# TANC1, Tetratricopeptide repeat, ankyrin repeat and coiled-coil containing 1 in Chlorocebus sabaeus

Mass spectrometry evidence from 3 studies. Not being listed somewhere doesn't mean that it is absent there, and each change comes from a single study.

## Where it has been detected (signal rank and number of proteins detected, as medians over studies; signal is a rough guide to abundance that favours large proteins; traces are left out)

* Vero E6 cells; rank 2900 of 5100 (2 studies, 1900 to 3900)
* Vero E6 cells (Chlorocebus sabaeus with Severe acute respiratory syndrome coronavirus 2); rank 3000 of 5200 (2 studies, 1900 to 4100)
* COS-7 cells; rank 4700 of 7900 (1 study)